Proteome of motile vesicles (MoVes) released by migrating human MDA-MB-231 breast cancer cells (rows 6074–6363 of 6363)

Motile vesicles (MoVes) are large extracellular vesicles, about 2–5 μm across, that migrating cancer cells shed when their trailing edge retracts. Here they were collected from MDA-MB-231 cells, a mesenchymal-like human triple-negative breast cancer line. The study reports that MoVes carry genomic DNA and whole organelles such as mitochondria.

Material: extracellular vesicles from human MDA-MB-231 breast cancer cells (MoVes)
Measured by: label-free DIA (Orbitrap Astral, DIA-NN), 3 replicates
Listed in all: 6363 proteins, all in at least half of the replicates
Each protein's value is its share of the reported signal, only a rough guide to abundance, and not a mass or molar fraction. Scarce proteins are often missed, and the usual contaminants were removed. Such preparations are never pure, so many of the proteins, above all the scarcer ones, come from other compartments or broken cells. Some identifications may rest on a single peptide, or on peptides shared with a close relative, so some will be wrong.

6074. FTO Alpha-ketoglutarate-dependent dioxygenase FTO	1.9 ppm, annotated in: nucleus and cytoplasm
6075. TNFAIP8L1 Tumor necrosis factor alpha-induced protein 8-like protein 1	1.9 ppm, annotated in: cytoplasm
6076. VPS41 Vacuolar protein sorting-associated protein 41 homolog	1.9 ppm, annotated in: endosome membrane and late endosome membrane
6077. RNPS1 RNA-binding protein with serine-rich domain 1	1.9 ppm, annotated in: nucleus and cytoplasm
6078. TNK2 Activated CDC42 kinase 1	1.9 ppm, annotated in: cell membrane and nucleus
6079. RAD17 Cell cycle checkpoint protein RAD17	1.9 ppm, annotated in: nucleus and chromosome
6080. IK Protein Red	1.9 ppm, annotated in: nucleus and nucleoplasm
6081. HAUS7 HAUS augmin-like complex subunit 7	1.9 ppm, annotated in: cytoplasm and cytoskeleton
6082. ISY1 Pre-mRNA-splicing factor ISY1 homolog	1.9 ppm, annotated in: nucleus
6083. TUBGCP5 Gamma-tubulin complex component 5	1.9 ppm, annotated in: cytoplasm and cytoskeleton
6084. CD99 CD99 antigen	1.9 ppm, annotated in: membrane
6085. PHYH Phytanoyl-CoA dioxygenase, peroxisomal	1.9 ppm, annotated in: peroxisome
6086. SAMD4A Protein Smaug homolog 1	1.9 ppm, annotated in: cytoplasm and cell projection
6087. SGK3 Serine/threonine-protein kinase Sgk3	1.9 ppm, annotated in: cytoplasmic vesicle and early endosome
6088. TM4SF1 Transmembrane 4 L6 family member 1	1.9 ppm, annotated in: membrane
6089. DYNC2I2 Cytoplasmic dynein 2 intermediate chain 2	1.9 ppm, annotated in: cytoplasm and cytoskeleton
6090. TNFAIP8 Tumor necrosis factor alpha-induced protein 8	1.9 ppm, annotated in: cytoplasm
6091. DCAF11 DDB1- and CUL4-associated factor 11	1.9 ppm
6092. NUP58 Nucleoporin p58/p45	1.9 ppm, annotated in: nucleus and nuclear pore complex
6093. SF3B5 Splicing factor 3B subunit 5	1.8 ppm, annotated in: nucleus
6094. MFSD2A Sodium-dependent lysophosphatidylcholine symporter 1	1.8 ppm, annotated in: cell membrane and endoplasmic reticulum
6095. CETN3 Centrin-3	1.8 ppm, annotated in: cytoplasm and cytoskeleton
6096. KTI12 Protein KTI12 homolog	1.8 ppm
6097. DDX60L Probable ATP-dependent RNA helicase DDX60-like	1.8 ppm
6098. BMPER BMP-binding endothelial regulator protein	1.8 ppm, annotated in: secreted
6099. RNF10 E3 ubiquitin-protein ligase RNF10	1.8 ppm, annotated in: cytoplasm and nucleus
6100. C1orf21 Uncharacterized protein C1orf21	1.8 ppm
6101. NLRC4 NLR family CARD domain-containing protein 4	1.8 ppm, annotated in: cytoplasm and cytosol
6102. FBXO30 F-box only protein 30	1.8 ppm
6103. SMARCD2 SWI/SNF-related matrix-associated actin-dependent regulator of chromatin subfamily D member 2	1.8 ppm, annotated in: nucleus
6104. RNASEH2B Ribonuclease H2 subunit B	1.8 ppm, annotated in: nucleus
6105. TSEN15 tRNA-splicing endonuclease subunit Sen15	1.8 ppm, annotated in: nucleus and nucleolus
6106. GTF2F2 General transcription factor IIF subunit 2	1.8 ppm, annotated in: nucleus
6107. ALYREF THO complex subunit 4	1.8 ppm, annotated in: nucleus and cytoplasm
6108. SCD5 Stearoyl-CoA desaturase 5	1.8 ppm, annotated in: endoplasmic reticulum
6109. AKAP8L A-kinase anchor protein 8-like	1.8 ppm, annotated in: nucleus and pml body
6110. MAPK7 Mitogen-activated protein kinase 7	1.8 ppm, annotated in: cytoplasm and nucleus
6111. CYB5D2 Neuferricin	1.8 ppm, annotated in: secreted
6112. OASL 2'-5'-oligoadenylate synthase-like protein	1.8 ppm, annotated in: nucleus and nucleolus
6113. DMBT1 Scavenger receptor cysteine-rich domain-containing protein DMBT1	1.8 ppm, annotated in: secreted
6114. INTS2 Integrator complex subunit 2	1.8 ppm, annotated in: nucleus and cytoplasm
6115. CMTM8 CKLF-like MARVEL transmembrane domain-containing protein 8	1.7 ppm, annotated in: membrane and cytoplasm
6116. BTBD10 BTB/POZ domain-containing protein 10	1.7 ppm, annotated in: nucleus and cytoplasm
6117. UBE2J2 Ubiquitin-conjugating enzyme E2 J2	1.7 ppm, annotated in: endoplasmic reticulum
6118. CORO2B Coronin-2B	1.7 ppm, annotated in: cytoplasm and cytoskeleton
6119. BUD23 18S rRNA (guanine-N(7))-methyltransferase	1.7 ppm, annotated in: nucleus and nucleoplasm
6120. STK17B Serine/threonine-protein kinase 17B	1.7 ppm, annotated in: nucleus and cell membrane
6121. FRMD5 FERM domain-containing protein 5	1.7 ppm, annotated in: membrane and cell junction
6122. HMBS Porphobilinogen deaminase	1.7 ppm, annotated in: cytoplasm and cytosol
6123. INTS6 Integrator complex subunit 6	1.7 ppm, annotated in: nucleus and chromosome
6124. NSUN6 tRNA (cytosine(72)-C(5))-methyltransferase NSUN6	1.7 ppm, annotated in: cytoplasm
6125. PLEKHH3 Pleckstrin homology domain-containing family H member 3	1.7 ppm
6126. NHSL3 NHS-like protein 3	1.7 ppm
6127. PPP1R37 Protein phosphatase 1 regulatory subunit 37	1.7 ppm
6128. GTF2H2 General transcription factor IIH subunit 2	1.7 ppm, annotated in: nucleus
6129. SSH3 Protein phosphatase Slingshot homolog 3	1.7 ppm, annotated in: cytoplasm and cytoskeleton
6130. LIG1 DNA ligase 1	1.7 ppm, annotated in: nucleus
6131. P2RY2 P2Y purinoceptor 2	1.7 ppm, annotated in: cell membrane
6132. MIS12 Protein MIS12 homolog	1.7 ppm, annotated in: chromosome and centromere
6133. DNPH1 5-hydroxymethyl-dUMP N-hydrolase	1.7 ppm, annotated in: cytoplasm and nucleus
6134. AMY1B Alpha-amylase 1B	1.7 ppm, annotated in: secreted
6135. SOWAHC Ankyrin repeat domain-containing protein SOWAHC	1.7 ppm
6136. KIN DNA/RNA-binding protein KIN17	1.7 ppm, annotated in: nucleus and cytoplasm
6137. LRRC4B Leucine-rich repeat-containing protein 4B	1.7 ppm, annotated in: membrane and presynaptic cell membrane
6138. MAP4K3 Mitogen-activated protein kinase kinase kinase kinase 3	1.7 ppm
6139. CCNA2 Cyclin-A2	1.7 ppm, annotated in: nucleus and cytoplasm
6140. BNIP3L BCL2/adenovirus E1B 19 kDa protein-interacting protein 3-like	1.7 ppm, annotated in: nucleus and endoplasmic reticulum
6141. NUMBL Numb-like protein	1.7 ppm, annotated in: cytoplasm
6142. PXDC1 PX domain-containing protein 1	1.6 ppm
6143. LAMA4 Laminin subunit alpha-4	1.6 ppm, annotated in: secreted and extracellular space
6144. FMOD Fibromodulin	1.6 ppm, annotated in: secreted and extracellular space
6145. IFT81 Intraflagellar transport protein 81 homolog	1.6 ppm, annotated in: cell projection and cilium
6146. STBD1 Starch-binding domain-containing protein 1	1.6 ppm, annotated in: preautophagosomal structure membrane and endoplasmic reticulum
6147. NOL6 Nucleolar protein 6	1.6 ppm, annotated in: nucleus and nucleolus
6148. NRBP2 Nuclear receptor-binding protein 2	1.6 ppm, annotated in: cytoplasm
6149. COIL Coilin	1.6 ppm, annotated in: nucleus and cajal body
6150. GLE1 mRNA export factor GLE1	1.6 ppm, annotated in: nucleus and cytoplasm
6151. RTF2 Replication termination factor 2	1.6 ppm, annotated in: chromosome
6152. FAM171B Protein FAM171B	1.6 ppm, annotated in: cytoplasmic granule and membrane
6153. CHAF1B Chromatin assembly factor 1 subunit B	1.6 ppm, annotated in: nucleus and cytoplasm
6154. IL17RD Interleukin-17 receptor D	1.6 ppm, annotated in: Golgi and cell membrane
6155. GPN1 GPN-loop GTPase 1	1.6 ppm, annotated in: cytoplasm and nucleus
6156. OSBPL11 Oxysterol-binding protein-related protein 11	1.6 ppm, annotated in: late endosome membrane and Golgi
6157. UNC119 Protein unc-119 homolog A	1.6 ppm, annotated in: cytoplasm and cytoskeleton
6158. PIKFYVE 1-phosphatidylinositol 3-phosphate 5-kinase	1.6 ppm, annotated in: endosome membrane and early endosome membrane
6159. GRB10 Growth factor receptor-bound protein 10	1.6 ppm, annotated in: cytoplasm
6160. MORC3 MORC family CW-type zinc finger protein 3	1.6 ppm, annotated in: nucleus and nucleoplasm
6161. XPA DNA repair protein complementing XP-A cells	1.6 ppm, annotated in: nucleus
6162. GMIP GEM-interacting protein	1.5 ppm
6163. CDON Cell adhesion molecule-related/down-regulated by oncogenes	1.5 ppm, annotated in: cell membrane
6164. SUGP2 SURP and G-patch domain-containing protein 2	1.5 ppm, annotated in: nucleus
6165. CDK19 Cyclin-dependent kinase 19	1.5 ppm, annotated in: cytoplasm and perinuclear region
6166. UNC119B Protein unc-119 homolog B	1.5 ppm, annotated in: cell projection and cilium
6167. RCOR1 REST corepressor 1	1.5 ppm, annotated in: nucleus
6168. SF3A2 Splicing factor 3A subunit 2	1.5 ppm, annotated in: nucleus
6169. ZFYVE19 Abscission/NoCut checkpoint regulator	1.5 ppm, annotated in: cytoplasm and cytoskeleton
6170. CDC40 Pre-mRNA-processing factor 17	1.5 ppm, annotated in: nucleus
6171. AIRIM AFG2-interacting ribosome maturation factor	1.5 ppm, annotated in: nucleus and cytoplasm
6172. HACD1 Very-long-chain (3R)-3-hydroxyacyl-CoA dehydratase 1	1.5 ppm, annotated in: endoplasmic reticulum
6173. WIPI1 WD repeat domain phosphoinositide-interacting protein 1	1.5 ppm, annotated in: Golgi and endosome
6174. NOTCH3 Neurogenic locus notch homolog protein 3	1.5 ppm, annotated in: cell membrane and nucleus
6175. PHC3 Polyhomeotic-like protein 3	1.5 ppm, annotated in: nucleus
6176. TUBGCP6 Gamma-tubulin complex component 6	1.5 ppm, annotated in: cytoplasm and cytoskeleton
6177. YPEL5 Protein yippee-like 5	1.5 ppm, annotated in: nucleus and cytoplasm
6178. STK38L Serine/threonine-protein kinase 38-like	1.5 ppm, annotated in: cytoplasm and cytoskeleton
6179. XYLB Xylulose kinase	1.5 ppm
6180. SMARCC2 SWI/SNF complex subunit SMARCC2	1.5 ppm, annotated in: nucleus
6181. FKBP15 FK506-binding protein 15	1.5 ppm, annotated in: cytoplasm and cell projection
6182. PPM1B Protein phosphatase 1B	1.5 ppm, annotated in: cytoplasm and cytosol
6183. BARGIN Bargin	1.5 ppm, annotated in: cell membrane and cytoplasm
6184. C14orf119 Uncharacterized protein C14orf119	1.5 ppm, annotated in: mitochondrion
6185. CP Ceruloplasmin	1.4 ppm, annotated in: secreted
6186. TPRKB EKC/KEOPS complex subunit TPRKB	1.4 ppm, annotated in: cytoplasm and cytosol
6187. LEO1 RNA polymerase-associated protein LEO1	1.4 ppm, annotated in: nucleus
6188. HSCB Iron-sulfur cluster co-chaperone protein HscB	1.4 ppm, annotated in: cytoplasm and mitochondrion
6189. C8orf33 UPF0488 protein C8orf33	1.4 ppm
6190. DHX37 Probable ATP-dependent RNA helicase DHX37	1.4 ppm, annotated in: nucleus and nucleolus
6191. MAP3K5 Mitogen-activated protein kinase kinase kinase 5	1.4 ppm, annotated in: cytoplasm and endoplasmic reticulum
6192. PHPT1 14 kDa phosphohistidine phosphatase	1.4 ppm, annotated in: cytoplasm
6193. RGN Regucalcin	1.4 ppm, annotated in: cytoplasm
6194. PTEN Phosphatidylinositol 3,4,5-trisphosphate 3-phosphatase and dual-specificity protein phosphatase PTEN	1.4 ppm, annotated in: cytoplasm and nucleus
6195. HELZ Probable helicase with zinc finger domain	1.4 ppm, annotated in: nucleus
6196. SHROOM2 Protein Shroom2	1.4 ppm, annotated in: apical cell membrane and cell junction
6197. NLRP1 NACHT, LRR and PYD domains-containing protein 1	1.4 ppm, annotated in: cytoplasm and cytosol
6198. SLC35G2 Solute carrier family 35 member G2	1.4 ppm, annotated in: cell membrane and cytoplasmic vesicle
6199. SPOUT1 28S rRNA (uridine-N(3))-methyltransferase	1.4 ppm, annotated in: cytoplasm and cytoskeleton
6200. COL1A2 Collagen alpha-2(I) chain	1.4 ppm, annotated in: secreted and extracellular space
6201. SENP3 Sentrin-specific protease 3	1.4 ppm, annotated in: nucleus and nucleolus
6202. TSPAN2 Tetraspanin-2	1.4 ppm, annotated in: membrane
6203. PCNT Pericentrin	1.4 ppm, annotated in: cytoplasm and cytoskeleton
6204. WDR74 WD repeat-containing protein 74	1.4 ppm, annotated in: nucleus and nucleolus
6205. GPCPD1 Glycerophosphocholine phosphodiesterase GPCPD1	1.4 ppm, annotated in: cytoplasm and cytosol
6206. EP300 Histone acetyltransferase p300	1.4 ppm, annotated in: cytoplasm and nucleus
6207. BCLAF1 Bcl-2-associated transcription factor 1	1.4 ppm, annotated in: cytoplasm and nucleus
6208. HDGFL2 Hepatoma-derived growth factor-related protein 2	1.4 ppm, annotated in: nucleus and cytoplasm
6209. PRXL2C Peroxiredoxin-like 2C	1.4 ppm
6210. ARHGEF39 Rho guanine nucleotide exchange factor 39	1.3 ppm, annotated in: cell membrane
6211. MANBAL Protein MANBAL	1.3 ppm, annotated in: membrane
6212. AKAP12 A-kinase anchor protein 12	1.3 ppm, annotated in: cytoplasm and cell cortex
6213. ARHGEF26 Rho guanine nucleotide exchange factor 26	1.3 ppm, annotated in: cell projection and ruffle
6214. OXTR Oxytocin receptor	1.3 ppm, annotated in: cell membrane
6215. INTS9 Integrator complex subunit 9	1.3 ppm, annotated in: nucleus and cytoplasm
6216. TSPAN1 Tetraspanin-1	1.3 ppm, annotated in: cell membrane and lysosome
6217. PCOLCE Procollagen C-endopeptidase enhancer 1	1.3 ppm, annotated in: secreted
6218. MB21D2 Nucleotidyltransferase MB21D2	1.3 ppm
6219. PGLYRP2 N-acetylmuramoyl-L-alanine amidase	1.3 ppm, annotated in: secreted and membrane
6220. MAGED1 Melanoma-associated antigen D1	1.3 ppm, annotated in: cytoplasm and cell membrane
6221. INTS10 Integrator complex subunit 10	1.3 ppm, annotated in: nucleus
6222. METTL1 tRNA (guanine-N(7)-)-methyltransferase	1.3 ppm, annotated in: nucleus
6223. MPO Myeloperoxidase	1.3 ppm, annotated in: lysosome
6224. PCDH1 Protocadherin-1	1.3 ppm, annotated in: cell junction and cell membrane
6225. USP16 Ubiquitin carboxyl-terminal hydrolase 16	1.3 ppm, annotated in: nucleus and cytoplasm
6226. CHTF18 Chromosome transmission fidelity protein 18 homolog	1.3 ppm, annotated in: nucleus
6227. RIOX2 Ribosomal oxygenase 2	1.3 ppm, annotated in: nucleus and nucleolus
6228. BCL2 Apoptosis regulator Bcl-2	1.2 ppm, annotated in: mitochondrion and nucleus
6229. COMMD1 COMM domain-containing protein 1	1.2 ppm, annotated in: nucleus and cytoplasm
6230. EDRF1 Erythroid differentiation-related factor 1	1.2 ppm, annotated in: nucleus
6231. CLDN4 Claudin-4	1.2 ppm, annotated in: cell junction and tight junction
6232. STAU2 Double-stranded RNA-binding protein Staufen homolog 2	1.2 ppm, annotated in: cytoplasm and nucleus
6233. NPM3 Nucleoplasmin-3	1.2 ppm, annotated in: nucleus and nucleolus
6234. SMC6 Structural maintenance of chromosomes protein 6	1.2 ppm, annotated in: nucleus and chromosome
6235. DIS3L DIS3-like exonuclease 1	1.2 ppm, annotated in: cytoplasm
6236. MAPK9 Mitogen-activated protein kinase 9	1.2 ppm, annotated in: cytoplasm and nucleus
6237. UBTF Nucleolar transcription factor 1	1.2 ppm, annotated in: nucleus and nucleolus
6238. RC3H1 Roquin-1	1.2 ppm, annotated in: cytoplasm and p-body
6239. AGO3 Protein argonaute-3	1.2 ppm, annotated in: cytoplasm and p-body
6240. TRAF3 TNF receptor-associated factor 3	1.2 ppm, annotated in: cytoplasm and endosome
6241. F2RL1 Proteinase-activated receptor 2	1.2 ppm, annotated in: cell membrane
6242. DEFA5 Defensin alpha 5	1.2 ppm, annotated in: secreted and cytoplasmic vesicle
6243. KCTD20 BTB/POZ domain-containing protein KCTD20	1.2 ppm, annotated in: cytoplasm
6244. FGFRL1 Fibroblast growth factor receptor-like 1	1.2 ppm, annotated in: membrane
6245. TNXB Tenascin-X	1.2 ppm, annotated in: secreted and extracellular space
6246. ASPHD1 Aspartate beta-hydroxylase domain-containing protein 1	1.2 ppm, annotated in: membrane
6247. ARHGAP26 Rho GTPase-activating protein 26	1.2 ppm, annotated in: endosome membrane and cytoplasm
6248. PLK3 Serine/threonine-protein kinase PLK3	1.1 ppm, annotated in: cytoplasm and nucleus
6249. COA8 Cytochrome c oxidase assembly factor 8	1.1 ppm, annotated in: mitochondrion
6250. HPF1 Histone PARylation factor 1	1.1 ppm, annotated in: chromosome and nucleus
6251. NFKBIE NF-kappa-B inhibitor epsilon	1.1 ppm, annotated in: cytoplasm
6252. GARRE1 Granule associated Rac and RHOG effector protein 1	1.1 ppm, annotated in: cytoplasm and p-body
6253. MST1 Hepatocyte growth factor-like protein	1.1 ppm, annotated in: secreted
6254. CRIP2 Cysteine-rich protein 2	1.1 ppm
6255. ABLIM3 Actin-binding LIM protein 3	1.1 ppm, annotated in: cytoplasm
6256. NELFE Negative elongation factor E	1.1 ppm, annotated in: nucleus and chromosome
6257. TRPC5 Short transient receptor potential channel 5	1.1 ppm, annotated in: cell membrane
6258. RASSF7 Ras association domain-containing protein 7	1.1 ppm, annotated in: cytoplasm and cytoskeleton
6259. PHLPP1 PH domain leucine-rich repeat-containing protein phosphatase 1	1.1 ppm, annotated in: cytoplasm and membrane
6260. PAF1 RNA polymerase II-associated factor 1 homolog	1.1 ppm, annotated in: nucleus
6261. CDYL Chromodomain Y-like protein	1.1 ppm, annotated in: nucleus and chromosome
6262. MAU2 MAU2 chromatid cohesion factor homolog	1.1 ppm, annotated in: nucleus and nucleoplasm
6263. SLC16A2 Monocarboxylate transporter 8	1.1 ppm, annotated in: cell membrane and apical cell membrane
6264. PLEKHN1 Pleckstrin homology domain-containing family N member 1	1.1 ppm, annotated in: cell membrane and mitochondrion
6265. RBPJ Recombining binding protein suppressor of hairless	1.1 ppm, annotated in: nucleus and cytoplasm
6266. ZFTRAF1 Zinc finger TRAF-type-containing protein 1	1.1 ppm, annotated in: cytoplasm and perinuclear region
6267. SMIM1 Small integral membrane protein 1	1.1 ppm, annotated in: cell membrane
6268. YY1 Transcriptional repressor protein YY1	1.1 ppm, annotated in: nucleus
6269. NFYB Nuclear transcription factor Y subunit beta	1.1 ppm, annotated in: nucleus
6270. THOC7 THO complex subunit 7	1.1 ppm, annotated in: cytoplasm and nucleus
6271. NOS1AP Carboxyl-terminal PDZ ligand of neuronal nitric oxide synthase protein	1.1 ppm, annotated in: cell projection and filopodium
6272. MBD2 Methyl-CpG-binding domain protein 2	1 ppm, annotated in: nucleus and chromosome
6273. HTRA3 Serine protease HTRA3	1 ppm, annotated in: secreted
6274. SOS2 Son of sevenless homolog 2	1 ppm
6275. IRF2BPL Probable E3 ubiquitin-protein ligase IRF2BPL	1 ppm, annotated in: nucleus
6276. BRAP BRCA1-associated protein	1 ppm, annotated in: cytoplasm
6277. GPM6A Neuronal membrane glycoprotein M6-a	1 ppm, annotated in: cell membrane and cell projection
6278. TBC1D7 TBC1 domain family member 7	1 ppm, annotated in: lysosome and cytoplasmic vesicle
6279. POLR3B DNA-directed RNA polymerase III subunit RPC2	1 ppm, annotated in: nucleus and cytoplasm
6280. NCOA7 Nuclear receptor coactivator 7	1 ppm, annotated in: nucleus
6281. SMARCA2 SWI/SNF-related matrix-associated actin-dependent regulator of chromatin subfamily A member 2	1 ppm, annotated in: nucleus
6282. RNF5 E3 ubiquitin-protein ligase RNF5	1 ppm, annotated in: cell membrane and mitochondrion
6283. UTP25 U3 small nucleolar RNA-associated protein 25 homolog	0.97 ppm, annotated in: nucleus and nucleolus
6284. INTS11 Integrator complex subunit 11	0.96 ppm, annotated in: nucleus and cytoplasm
6285. ZER1 Protein zer-1 homolog	0.96 ppm
6286. NOSIP Nitric oxide synthase-interacting protein	0.96 ppm, annotated in: cytoplasm and nucleus
6287. LSM4 U6 snRNA-associated Sm-like protein LSm4	0.95 ppm, annotated in: nucleus
6288. MED20 Mediator of RNA polymerase II transcription subunit 20	0.94 ppm, annotated in: nucleus
6289. ZNRF3 E3 ubiquitin-protein ligase ZNRF3	0.93 ppm, annotated in: cell membrane
6290. DDHD2 Triacylglycerol hydrolase DDHD2	0.93 ppm, annotated in: cytoplasm and cytosol
6291. ASDURF ASNSD1 upstream open reading frame protein	0.93 ppm, annotated in: cytoplasm
6292. RNASEH2C Ribonuclease H2 subunit C	0.93 ppm, annotated in: nucleus
6293. DRAM2 DNA damage-regulated autophagy modulator protein 2	0.93 ppm, annotated in: lysosome and photoreceptor inner segment
6294. BRD4 Bromodomain-containing protein 4	0.92 ppm, annotated in: nucleus and chromosome
6295. PHF19 PHD finger protein 19	0.92 ppm, annotated in: nucleus
6296. SCFD2 Sec1 family domain-containing protein 2	0.9 ppm
6297. HACE1 E3 ubiquitin-protein ligase HACE1	0.9 ppm, annotated in: Golgi and cytoplasm
6298. PHAF1 Phagosome assembly factor 1	0.89 ppm, annotated in: cytoplasm and preautophagosomal structure
6299. GABPA GA-binding protein alpha chain	0.89 ppm, annotated in: nucleus
6300. WDR91 WD repeat-containing protein 91	0.87 ppm, annotated in: early endosome membrane and late endosome membrane
6301. POP1 Ribonucleases P/MRP protein subunit POP1	0.85 ppm, annotated in: nucleus and nucleolus
6302. MAD1L1 Mitotic spindle assembly checkpoint protein MAD1	0.84 ppm, annotated in: nucleus and chromosome
6303. TRIM44 Tripartite motif-containing protein 44	0.84 ppm
6304. HAUS3 HAUS augmin-like complex subunit 3	0.84 ppm, annotated in: cytoplasm and cytoskeleton
6305. LRWD1 Leucine-rich repeat and WD repeat-containing protein 1	0.83 ppm, annotated in: nucleus and chromosome
6306. HAPLN1 Hyaluronan and proteoglycan link protein 1	0.83 ppm, annotated in: secreted and extracellular space
6307. PM20D1 N-fatty-acyl-amino acid synthase/hydrolase PM20D1	0.83 ppm, annotated in: secreted
6308. C1orf50 Uncharacterized protein C1orf50	0.83 ppm
6309. SNRPB2 U2 small nuclear ribonucleoprotein B''	0.83 ppm, annotated in: nucleus
6310. ARID4B AT-rich interactive domain-containing protein 4B	0.82 ppm, annotated in: nucleus and cytoplasm
6311. THBS4 Thrombospondin-4	0.81 ppm, annotated in: endoplasmic reticulum and sarcoplasmic reticulum
6312. HHIP Hedgehog-interacting protein	0.81 ppm, annotated in: cell membrane and secreted
6313. NUS1 Dehydrodolichyl diphosphate synthase complex subunit NUS1	0.8 ppm, annotated in: endoplasmic reticulum
6314. FAM111A Serine protease FAM111A	0.8 ppm, annotated in: nucleus and chromosome
6315. ABCB9 ABC-type oligopeptide transporter ABCB9	0.77 ppm, annotated in: lysosome
6316. PUS3 tRNA pseudouridine(38/39) synthase	0.77 ppm, annotated in: nucleus
6317. PBRM1 Protein polybromo-1	0.76 ppm, annotated in: nucleus
6318. DDA1 DET1- and DDB1-associated protein 1	0.75 ppm
6319. CRYAB Alpha-crystallin B chain	0.74 ppm, annotated in: cytoplasm and nucleus
6320. NCAPH2 Condensin-2 complex subunit H2	0.73 ppm, annotated in: nucleus and chromosome
6321. NFKBIB NF-kappa-B inhibitor beta	0.73 ppm, annotated in: cytoplasm and nucleus
6322. LACC1 Purine nucleoside phosphorylase LACC1	0.72 ppm, annotated in: cytoplasm and nucleus
6323. TRMT1L tRNA (guanine(27)-N(2))-dimethyltransferase	0.72 ppm, annotated in: nucleus and nucleolus
6324. CA9 Carbonic anhydrase 9	0.72 ppm, annotated in: nucleus and nucleolus
6325. PGK2 Phosphoglycerate kinase 2	0.69 ppm, annotated in: cytoplasm
6326. CDH2 Cadherin-2	0.69 ppm, annotated in: cell membrane and sarcolemma
6327. SYNE3 Nesprin-3	0.68 ppm, annotated in: nucleus and rough endoplasmic reticulum
6328. CDCA3 Cell division cycle-associated protein 3	0.68 ppm, annotated in: cytoplasm and cytosol
6329. TULP3 Tubby-related protein 3	0.67 ppm, annotated in: nucleus and cell membrane
6330. PHIP PH-interacting protein	0.67 ppm, annotated in: nucleus
6331. GTF2F1 General transcription factor IIF subunit 1	0.65 ppm, annotated in: nucleus
6332. CDCA5 Sororin	0.64 ppm, annotated in: nucleus and chromosome
6333. C2 Complement C2	0.64 ppm, annotated in: secreted and cell surface
6334. PKN3 Serine/threonine-protein kinase N3	0.63 ppm, annotated in: nucleus and cytoplasm
6335. JUND Transcription factor JunD	0.63 ppm, annotated in: nucleus
6336. RBM26 RNA-binding protein 26	0.62 ppm
6337. ABT1 Activator of basal transcription 1	0.61 ppm, annotated in: nucleus and nucleolus
6338. TTYH2 Protein tweety homolog 2	0.6 ppm, annotated in: cell membrane
6339. SLC39A9 Zinc transporter ZIP9	0.6 ppm, annotated in: Golgi and cell membrane
6340. RNF19B E3 ubiquitin-protein ligase RNF19B	0.6 ppm, annotated in: cytoplasmic granule membrane and endoplasmic reticulum
6341. PDGFRL Platelet-derived growth factor receptor-like protein	0.6 ppm, annotated in: secreted
6342. SRRM1 Serine/arginine repetitive matrix protein 1	0.59 ppm, annotated in: nucleus
6343. PPP1R8 Nuclear inhibitor of protein phosphatase 1	0.59 ppm, annotated in: nucleus and cytoplasm
6344. FIP1L1 Pre-mRNA 3'-end-processing factor FIP1	0.59 ppm, annotated in: nucleus
6345. MSH3 DNA mismatch repair protein Msh3	0.57 ppm
6346. B3GALT5 Beta-1,3-galactosyltransferase 5	0.56 ppm, annotated in: Golgi
6347. E2F4 Transcription factor E2F4	0.56 ppm, annotated in: nucleus
6348. CTTNBP2NL CTTNBP2 N-terminal-like protein	0.54 ppm, annotated in: cell projection and lamellipodium
6349. TYW3 tRNA wybutosine-synthesizing protein 3 homolog	0.54 ppm
6350. TASOR Protein TASOR	0.53 ppm, annotated in: nucleus and chromosome
6351. OGN Mimecan	0.52 ppm, annotated in: secreted and extracellular space
6352. SRPX2 Sushi repeat-containing protein SRPX2	0.49 ppm, annotated in: secreted and cytoplasm
6353. PSIP1 PC4 and SFRS1-interacting protein	0.48 ppm, annotated in: nucleus
6354. SPRY1 Protein sprouty homolog 1	0.47 ppm, annotated in: cytoplasm and membrane
6355. TSPAN17 Tetraspanin-17	0.47 ppm, annotated in: cell membrane
6356. NVL Nuclear valosin-containing protein-like	0.46 ppm, annotated in: nucleus and nucleoplasm
6357. RNF217 E3 ubiquitin-protein ligase RNF217	0.41 ppm, annotated in: membrane and cytoplasm
6358. NEU2 Sialidase-2	0.4 ppm, annotated in: cytoplasm and cytosol
6359. SEMA4D Semaphorin-4D	0.38 ppm, annotated in: cell membrane
6360. TRIM24 Transcription intermediary factor 1-alpha	0.35 ppm, annotated in: nucleus and cytoplasm
6361. MIER1 Mesoderm induction early response protein 1	0.23 ppm, annotated in: nucleus and cytoplasm
6362. KCMF1 E3 ubiquitin-protein ligase KCMF1	0.22 ppm, annotated in: cytoplasm and late endosome
6363. HDGFL3 Hepatoma-derived growth factor-related protein 3	0.22 ppm, annotated in: nucleus